## Toxoplasma gondii TGGT1_268835, Uncharacterized protein

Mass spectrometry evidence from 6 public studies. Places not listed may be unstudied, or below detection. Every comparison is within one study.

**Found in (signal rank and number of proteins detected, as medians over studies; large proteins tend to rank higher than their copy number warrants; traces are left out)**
- tachyzoites  rank 300 of 4400 (3 studies, 200 to 420)
- cultured cells  rank 380 of 2600 (1 study)

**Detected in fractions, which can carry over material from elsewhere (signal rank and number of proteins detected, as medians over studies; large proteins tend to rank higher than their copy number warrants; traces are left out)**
- tachyzoites, cytoskeleton  rank 190 of 980 (1 study)

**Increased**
- Toxoplasma gondii infection vs uninfected [cultured human cells]: quantified only in infected (n=6)